Bacillus subtilis dppE, Dipeptide-binding protein DppE

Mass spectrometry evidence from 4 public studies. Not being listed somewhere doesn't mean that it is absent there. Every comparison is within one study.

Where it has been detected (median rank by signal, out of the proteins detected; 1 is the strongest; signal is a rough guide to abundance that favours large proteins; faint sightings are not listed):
* pellicle biofilm | no. 780 of 2500 (1 study)
* cultured cells | no. 840 of 1900 (2 studies, 580 to 1100)
* spores | no. 1000 of 1800 (1 study)

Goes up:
* Bacillus subtilis strain 168 (KM0) cells grown in mineral salt medium | 75 g/L surfactin (10 min) vs untreated | 1.6x (n=3)
* pellicle biofilm of Bacillus subtilis NCIB 3610 | 20 h vs 8 h of biofilm growth | 3.9x (n=3)
* pellicle biofilm of Bacillus subtilis NCIB 3610 | 32 h vs 8 h of biofilm growth | 6x (n=3)

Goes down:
* Bacillus subtilis cultures grown in LB medium at 37 °C | 30 min at 54 °C vs before heat shock, wild type | 2.6x (n=3)
* Bacillus subtilis cultures grown in LB medium at 37 °C | 60 min at 54 °C vs before heat shock, wild type | 4.1x (n=3)
* Bacillus subtilis cultures grown in LB medium at 37 °C | 30 min at 54 °C vs before heat shock, ymcA deletion | 2.2x (n=3)
* Bacillus subtilis cultures grown in LB medium at 37 °C | 60 min at 54 °C vs before heat shock, ymcA deletion | 2.7x (n=3)
* Bacillus subtilis cultures grown in LB medium at 37 °C | ymcA deletion vs wild type, before heat shock | 2.5x (n=3)